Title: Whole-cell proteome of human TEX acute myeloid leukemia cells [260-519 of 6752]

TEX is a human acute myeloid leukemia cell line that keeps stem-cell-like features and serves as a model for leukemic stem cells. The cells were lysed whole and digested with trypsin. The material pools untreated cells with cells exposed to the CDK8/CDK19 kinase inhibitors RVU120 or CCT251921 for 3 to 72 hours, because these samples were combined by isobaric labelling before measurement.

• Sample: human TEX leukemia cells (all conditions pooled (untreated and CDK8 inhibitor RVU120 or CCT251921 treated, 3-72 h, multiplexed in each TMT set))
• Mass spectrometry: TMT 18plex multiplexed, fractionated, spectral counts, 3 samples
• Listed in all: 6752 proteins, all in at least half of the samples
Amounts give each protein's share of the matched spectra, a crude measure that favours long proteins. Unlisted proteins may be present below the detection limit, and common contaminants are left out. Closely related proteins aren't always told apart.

• PFAS – Phosphoribosylformylglycinamidine synthase [0.06%]
• HSPA1A/HSPA1B – Heat shock 70 kDa protein 1A [0.06%]
• AP2A1 – AP-2 complex subunit alpha-1 [0.06%]
• ARPC2 – Actin-related protein 2/3 complex subunit 2 [0.06%]
• NSUN2 – RNA cytosine C(5)-methyltransferase NSUN2 [0.06%]
• SUPT6H – Transcription elongation factor SPT6 [0.06%]
• RUVBL2 – RuvB-like 2 [0.06%]
• IPO5 – Importin-5 [0.06%]
• NNT – NAD(P) transhydrogenase, mitochondrial [0.059%]
• EEF1G – Elongation factor 1-gamma [0.059%]
• PSMC3 – 26S proteasome regulatory subunit 6A [0.059%]
• AHCY – Adenosylhomocysteinase [0.059%]
• HDGF – Hepatoma-derived growth factor [0.058%]
• HSPH1 – Heat shock protein 105 kDa [0.058%]
• PGD – 6-phosphogluconate dehydrogenase, decarboxylating [0.058%]
• PSMD2 – 26S proteasome non-ATPase regulatory subunit 2 [0.058%]
• NDUFS1 – NADH-ubiquinone oxidoreductase 75 kDa subunit, mitochondrial [0.058%]
• DDX3X/DDX4 – ATP-dependent RNA helicase DDX3X [0.058%]
• DNAJC13 – DnaJ homolog subfamily C member 13 [0.058%]
• RPS4X – Small ribosomal subunit protein eS4, X isoform [0.058%]
• PGAM2/PGAM1/PGAM4 – Phosphoglycerate mutase 2 [0.058%]
• RPL4 – Large ribosomal subunit protein uL4 [0.058%]
• CS – Citrate synthase, mitochondrial [0.058%]
• ATP2A2 – Sarcoplasmic/endoplasmic reticulum calcium ATPase 2 [0.057%]
• SAFB – Scaffold attachment factor B1 [0.057%]
• TCP1 – T-complex protein 1 subunit alpha [0.057%]
• GMPS – GMP synthase [glutamine-hydrolyzing] [0.057%]
• RAD50 – DNA repair protein RAD50 [0.057%]
• RPL10A – Large ribosomal subunit protein uL1 [0.057%]
• ATP1A1 – Sodium/potassium-transporting ATPase subunit alpha-1 [0.056%]
• WDR1 – WD repeat-containing protein 1 [0.056%]
• APEX1 – DNA repair nuclease/redox regulator APEX1 [0.056%]
• HNRNPA3 – Heterogeneous nuclear ribonucleoprotein A3 [0.056%]
• ADAR – Double-stranded RNA-specific adenosine deaminase [0.056%]
• PSMC2 – 26S proteasome regulatory subunit 7 [0.056%]
• ASMTL – Probable bifunctional dTTP/UTP pyrophosphatase/methyltransferase protein [0.056%]
• TNNC2/CALM1/CALM2/… – Troponin C, skeletal muscle [0.056%]
• PCNA – Proliferating cell nuclear antigen [0.056%]
• SSB – Lupus La protein [0.056%]
• CCT6A – T-complex protein 1 subunit zeta [0.055%]
• RARS1 – Arginine--tRNA ligase, cytoplasmic [0.055%]
• G6PD – Glucose-6-phosphate 1-dehydrogenase [0.055%]
• POLR2B – DNA-directed RNA polymerase II subunit RPB2 [0.055%]
• ESYT1 – Extended synaptotagmin-1 [0.055%]
• RTCB – RNA-splicing ligase RtcB homolog [0.055%]
• POLR1A – DNA-directed RNA polymerase I subunit RPA1 [0.055%]
• WDFY4 – WD repeat- and FYVE domain-containing protein 4 [0.055%]
• NUP205 – Nuclear pore complex protein Nup205 [0.055%]
• VAPA – Vesicle-associated membrane protein-associated protein A [0.054%]
• SRRT – Serrate RNA effector molecule homolog [0.054%]
• THRAP3 – Thyroid hormone receptor-associated protein 3 [0.054%]
• ACTR2 – Actin-related protein 2 [0.054%]
• DOCK8 – Dedicator of cytokinesis protein 8 [0.054%]
• ANP32CP/ANP32D/ANP32A – Putative uncharacterized protein ANP32CP [0.054%]
• PTBP1 – Polypyrimidine tract-binding protein 1 [0.054%]
• DUT – Deoxyuridine 5'-triphosphate nucleotidohydrolase, mitochondrial [0.054%]
• NPEPPSL1/NPEPPS – Puromycin-sensitive aminopeptidase-like protein [0.053%]
• PPA1 – Inorganic pyrophosphatase [0.053%]
• YWHAG – 14-3-3 protein gamma [0.053%]
• OPA1 – Dynamin-like GTPase OPA1, mitochondrial [0.053%]
• RPL7 – Large ribosomal subunit protein uL30 [0.053%]
• PITRM1 – Presequence protease, mitochondrial [0.053%]
• USP9X – Ubiquitin carboxyl-terminal hydrolase 9X [0.053%]
• HADHB – Trifunctional enzyme subunit beta, mitochondrial [0.053%]
• PSMD1 – 26S proteasome non-ATPase regulatory subunit 1 [0.053%]
• MTREX – Exosome RNA helicase MTR4 [0.053%]
• SYMPK – Symplekin [0.053%]
• DCTN1 – Dynactin subunit 1 [0.052%]
• TCOF1 – Treacle protein [0.052%]
• MYO9B – Unconventional myosin-IXb [0.052%]
• MAN2B1 – Lysosomal alpha-mannosidase [0.052%]
• PTPN6 – Tyrosine-protein phosphatase non-receptor type 6 [0.052%]
• MIA3 – Transport and Golgi organization protein 1 homolog [0.052%]
• RPL7A – Large ribosomal subunit protein eL8 [0.052%]
• USP14 – Ubiquitin carboxyl-terminal hydrolase 14 [0.052%]
• VAV1 – Proto-oncogene vav [0.052%]
• TUBB8B/TUBB/TUBB1 – Tubulin beta 8B [0.052%]
• MATR3 – Matrin-3 [0.052%]
• YLPM1 – YLP motif-containing protein 1 [0.052%]
• UBTF – Nucleolar transcription factor 1 [0.052%]
• ADA – Adenosine deaminase [0.052%]
• CPT1A/CPT1B – Carnitine O-palmitoyltransferase 1, liver isoform [0.052%]
• RACK1 – Small ribosomal subunit protein RACK1 [0.052%]
• SWAP70 – Switch-associated protein 70 [0.051%]
• CAPN1 – Calpain-1 catalytic subunit [0.051%]
• EPHA2/EPHB2/EPHB4/… – Ephrin type-A receptor 2 [0.051%]
• SSRP1 – FACT complex subunit SSRP1 [0.051%]
• SMARCA2 – SWI/SNF-related matrix-associated actin-dependent regulator of chromatin subfamily A member 2 [0.051%]
• RAB7A – Ras-related protein Rab-7a [0.051%]
• HEATR1 – HEAT repeat-containing protein 1 [0.051%]
• PUF60 – Poly(U)-binding-splicing factor PUF60 [0.051%]
• ATAD3A – ATPase family AAA domain-containing protein 3A [0.05%]
• ECHS1 – Enoyl-CoA hydratase, mitochondrial [0.05%]
• SUB1 – Activated RNA polymerase II transcriptional coactivator p15 [0.05%]
• NAT10 – RNA cytidine acetyltransferase [0.05%]
• BAZ1B – Tyrosine-protein kinase BAZ1B [0.05%]
• VDAC1 – Non-selective voltage-gated ion channel VDAC1 [0.05%]
• PBRM1 – Protein polybromo-1 [0.05%]
• CLIC1 – Chloride intracellular channel protein 1 [0.05%]
• ACACB/ACACA – Acetyl-CoA carboxylase 2 [0.049%]
• ACIN1 – Apoptotic chromatin condensation inducer in the nucleus [0.049%]
• CSDE1 – Cold shock domain-containing protein E1 [0.049%]
• TP53BP1 – TP53-binding protein 1 [0.049%]
• PRPF6 – Pre-mRNA-processing factor 6 [0.049%]
• PRDX6 – Peroxiredoxin-6 [0.049%]
• SUPT5H – Transcription elongation factor SPT5 [0.049%]
• RUVBL1 – RuvB-like 1 [0.049%]
• SAE1 – SUMO-activating enzyme subunit 1 [0.049%]
• MACROH2A1 – Core histone macro-H2A.1 [0.049%]
• EIF2S2 – Eukaryotic translation initiation factor 2 subunit 2 [0.049%]
• EIF2S1 – Eukaryotic translation initiation factor 2 subunit 1 [0.049%]
• TAOK3 – Serine/threonine-protein kinase TAO3 [0.049%]
• PAICS – Bifunctional phosphoribosylaminoimidazole carboxylase/phosphoribosylaminoimidazole succinocarboxamide synthetase [0.049%]
• CYFIP1 – Cytoplasmic FMR1-interacting protein 1 [0.049%]
• RPA1 – Replication protein A 70 kDa DNA-binding subunit [0.049%]
• TTLL12 – Tubulin--tyrosine ligase-like protein 12 [0.049%]
• EEF1D – Elongation factor 1-delta [0.049%]
• ATP6V1A – V-type proton ATPase catalytic subunit A [0.048%]
• PLCG2 – 1-phosphatidylinositol 4,5-bisphosphate phosphodiesterase gamma-2 [0.048%]
• STOM – Stomatin [0.048%]
• ACAT1 – Acetyl-CoA acetyltransferase, mitochondrial [0.048%]
• USO1 – General vesicular transport factor p115 [0.048%]
• PNP – Purine nucleoside phosphorylase [0.048%]
• EIF4A3 – Eukaryotic initiation factor 4A-III [0.048%]
• ROCK1 – Rho-associated protein kinase 1 [0.048%]
• NUP98 – Nuclear pore complex protein Nup98-Nup96 [0.048%]
• MARS1 – Methionine--tRNA ligase, cytoplasmic [0.048%]
• PRPF40A – Pre-mRNA-processing factor 40 homolog A [0.048%]
• FERMT3/FERMT1 – Fermitin family homolog 3 [0.048%]
• EHD1 – EH domain-containing protein 1 [0.048%]
• USP5 – Ubiquitin carboxyl-terminal hydrolase 5 [0.048%]
• FLII – Protein flightless-1 homolog [0.047%]
• XPO5 – Exportin-5 [0.047%]
• RANGAP1 – Ran GTPase-activating protein 1 [0.047%]
• MSH6 – DNA mismatch repair protein Msh6 [0.047%]
• PCBP2 – Poly(rC)-binding protein 2 [0.047%]
• ANXA7 – Annexin A7 [0.047%]
• PSMD3 – 26S proteasome non-ATPase regulatory subunit 3 [0.047%]
• COPG1 – Coatomer subunit gamma-1 [0.047%]
• NUDC – Nuclear migration protein nudC [0.047%]
• CLUH/PCDHAC2 – Clustered mitochondria protein homolog [0.047%]
• CTSD – Cathepsin D [0.047%]
• OLA1 – Obg-like ATPase 1 [0.047%]
• EIF4B – Eukaryotic translation initiation factor 4B [0.047%]
• LAP3 – Cytosol aminopeptidase [0.047%]
• GLG1 – Golgi apparatus protein 1 [0.047%]
• RPS10 – Small ribosomal subunit protein eS10 [0.047%]
• ACTA2/ACTG2/ACTC1/… – Actin, aortic smooth muscle [0.047%]
• MYL12B/MYL12A/MYL9 – Myosin regulatory light chain 12B [0.047%]
• ILF2 – Interleukin enhancer-binding factor 2 [0.047%]
• FMNL1/FMNL3/FMNL2 – Formin-like protein 1 [0.047%]
• EEA1 – Early endosome antigen 1 [0.047%]
• TRAP1 – Heat shock protein 75 kDa, mitochondrial [0.046%]
• SHMT2 – Serine hydroxymethyltransferase, mitochondrial [0.046%]
• DDX23 – Probable ATP-dependent RNA helicase DDX23 [0.046%]
• RPS8 – Small ribosomal subunit protein eS8 [0.046%]
• SNRNP70 – U1 small nuclear ribonucleoprotein 70 kDa [0.046%]
• HNRNPR – Heterogeneous nuclear ribonucleoprotein R [0.046%]
• PRRC2C – Protein PRRC2C [0.046%]
• FH – Fumarate hydratase, mitochondrial [0.046%]
• NME2 – Nucleoside diphosphate kinase B [0.046%]
• RPLP0/RPLP0P6 – Large ribosomal subunit protein uL10 [0.046%]
• PSMC1 – 26S proteasome regulatory subunit 4 [0.046%]
• ANXA13/ANXA11 – Annexin A13 [0.046%]
• AHSA1 – Activator of 90 kDa heat shock protein ATPase homolog 1 [0.046%]
• UBA2 – SUMO-activating enzyme subunit 2 [0.046%]
• H2AC11/H2AC7/H2AC12/… – Histone H2A type 1 [0.046%]
• EIF3D – Eukaryotic translation initiation factor 3 subunit D [0.045%]
• AK2 – Adenylate kinase 2, mitochondrial [0.045%]
• IDE – Insulin-degrading enzyme [0.045%]
• FBL – rRNA 2'-O-methyltransferase fibrillarin [0.045%]
• ERAP1 – Endoplasmic reticulum aminopeptidase 1 [0.045%]
• MAST4/RPS6KA3/MAST1 – Microtubule-associated serine/threonine-protein kinase 4 [0.045%]
• SLK – STE20-like serine/threonine-protein kinase [0.045%]
• PREP – Prolyl endopeptidase [0.045%]
• WDHD1 – WD repeat and HMG-box DNA-binding protein 1 [0.045%]
• ECH1 – Delta(3,5)-Delta(2,4)-dienoyl-CoA isomerase, mitochondrial [0.045%]
• PSMC5 – 26S proteasome regulatory subunit 8 [0.045%]
• PDCD4 – Programmed cell death protein 4 [0.045%]
• SETSIP/SET – Protein SETSIP [0.045%]
• MTA2 – Metastasis-associated protein MTA2 [0.045%]
• RCC2 – Protein RCC2 [0.045%]
• PDS5B – Sister chromatid cohesion protein PDS5 homolog B [0.045%]
• HNRNPUL1 – Heterogeneous nuclear ribonucleoprotein U-like protein 1 [0.044%]
• KDM1A – Lysine-specific histone demethylase 1A [0.044%]
• SDHA – Succinate dehydrogenase [ubiquinone] flavoprotein subunit, mitochondrial [0.044%]
• ARCN1 – Coatomer subunit delta [0.044%]
• RPL6 – Large ribosomal subunit protein eL6 [0.044%]
• NCKAP1L – Nck-associated protein 1-like [0.044%]
• AIFM1 – Apoptosis-inducing factor 1, mitochondrial [0.044%]
• ZYX – Zyxin [0.044%]
• STOML2 – Stomatin-like protein 2, mitochondrial [0.044%]
• UNC13D – Protein unc-13 homolog D [0.044%]
• ECPAS – Proteasome adapter and scaffold protein ECM29 [0.044%]
• RAN – GTP-binding nuclear protein Ran [0.043%]
• WARS1 – Tryptophan--tRNA ligase, cytoplasmic [0.043%]
• USP15 – Ubiquitin carboxyl-terminal hydrolase 15 [0.043%]
• CSK – Tyrosine-protein kinase CSK [0.043%]
• PCK1/PCK2 – Phosphoenolpyruvate carboxykinase, cytosolic [GTP] [0.043%]
• VDAC2 – Non-selective voltage-gated ion channel VDAC2 [0.043%]
• RPS13 – Small ribosomal subunit protein uS15 [0.043%]
• ASCC3 – Activating signal cointegrator 1 complex subunit 3 [0.043%]
• CCAR2 – Cell cycle and apoptosis regulator protein 2 [0.043%]
• AKR1A1 – Aldo-keto reductase family 1 member A1 [0.042%]
• EIF3E – Eukaryotic translation initiation factor 3 subunit E [0.042%]
• UBA6 – Ubiquitin-like modifier-activating enzyme 6 [0.042%]
• MTOR – Serine/threonine-protein kinase mTOR [0.042%]
• PPP5C – Serine/threonine-protein phosphatase 5 [0.042%]
• MAP4 – Microtubule-associated protein 4 [0.042%]
• ARID1A – AT-rich interactive domain-containing protein 1A [0.042%]
• ITGB1 – Integrin beta-1 [0.042%]
• NOMO3/NOMO2 – BOS complex subunit NOMO3 [0.042%]
• AP3B1/AP3B2 – AP-3 complex subunit beta-1 [0.042%]
• HCLS1 – Hematopoietic lineage cell-specific protein [0.042%]
• ATP5PB – ATP synthase peripheral stalk subunit b, mitochondrial [0.042%]
• DDX24 – ATP-dependent RNA helicase DDX24 [0.042%]
• ARHGAP45 – Rho GTPase-activating protein 45 [0.041%]
• DDX6 – Probable ATP-dependent RNA helicase DDX6 [0.041%]
• PLCB2 – 1-phosphatidylinositol 4,5-bisphosphate phosphodiesterase beta-2 [0.041%]
• DEK – Protein DEK [0.041%]
• DDX42 – ATP-dependent RNA helicase DDX42 [0.041%]
• ETFB – Electron transfer flavoprotein subunit beta [0.041%]
• DOCK11/DOCK9 – Dedicator of cytokinesis protein 11 [0.041%]
• SMARCC2 – SWI/SNF complex subunit SMARCC2 [0.041%]
• SRRM2 – Serine/arginine repetitive matrix protein 2 [0.041%]
• PPP2R1A – Serine/threonine-protein phosphatase 2A 65 kDa regulatory subunit A alpha isoform [0.041%]
• SON – Protein SON [0.041%]
• SRP68 – Signal recognition particle subunit SRP68 [0.041%]
• URB1 – Nucleolar pre-ribosomal-associated protein 1 [0.041%]
• LIG1 – DNA ligase 1 [0.041%]
• SEC23B – Protein transport protein Sec23B [0.041%]
• C1QBP – Complement component 1 Q subcomponent-binding protein, mitochondrial [0.041%]
• RPL9 – Large ribosomal subunit protein uL6 [0.041%]
• CAPG – Macrophage-capping protein [0.04%]
• LTA4H – Leukotriene A-4 hydrolase [0.04%]
• BARGIN – Bargin [0.04%]
• ITPR2/ITPR3 – Inositol 1,4,5-trisphosphate-gated calcium channel ITPR2 [0.04%]
• RNF20 – E3 ubiquitin-protein ligase BRE1A [0.04%]
• DPP3 – Dipeptidyl peptidase 3 [0.04%]
• SNRPD2 – Small nuclear ribonucleoprotein Sm D2 [0.04%]
• RASAL3/SYNGAP1 – RAS protein activator like-3 [0.04%]
• NOLC1 – Nucleolar and coiled-body phosphoprotein 1 [0.04%]
• CDC5L – Cell division cycle 5-like protein [0.04%]
• CDV3 – Protein CDV3 homolog [0.04%]
• ELMO1 – Engulfment and cell motility protein 1 [0.04%]
• RPS9 – Small ribosomal subunit protein uS4 [0.04%]
• NSF – Vesicle-fusing ATPase [0.04%]
• MCMBP – Mini-chromosome maintenance complex-binding protein [0.04%]
• GTPBP4 – GTP-binding protein 4 [0.04%]
• NAPA – Alpha-soluble NSF attachment protein [0.04%]
• IFI16/PYHIN1 – Gamma-interferon-inducible protein 16 [0.04%]
• RPS11 – Small ribosomal subunit protein uS17 [0.04%]
• SRRM1 – Serine/arginine repetitive matrix protein 1 [0.04%]
• RPL23 – Large ribosomal subunit protein uL14 [0.04%]
• BRD4/BRDT – Bromodomain-containing protein 4 [0.04%]
• AP3D1 – AP-3 complex subunit delta-1 [0.04%]
• AKAP12 – A-kinase anchor protein 12 [0.04%]
• GOT2 – Aspartate aminotransferase, mitochondrial [0.039%]
• OGDH/OGDHL – 2-oxoglutarate dehydrogenase complex component E1 [0.039%]
• APEH – Acylamino-acid-releasing enzyme [0.039%]